PE O-37:7

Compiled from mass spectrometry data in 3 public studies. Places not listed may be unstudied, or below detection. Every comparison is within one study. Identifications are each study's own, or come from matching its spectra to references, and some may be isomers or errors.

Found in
- epididymal adipose tissue (Mus musculus) [1 study]
- cerebral cortex (Mus musculus) [1 study]
- liver (Mus musculus) [1 study]
- skeletal muscle (Mus musculus) [1 study]
- heart (Mus musculus) [1 study]

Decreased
- liver of male C57BL/6J mice; aged (112 weeks) vs young (8 weeks): 1.8-fold (n=5)
- femoral muscle of male C57BL/6J mice; aged (112 weeks) vs young (8 weeks): 1.5-fold (n=5)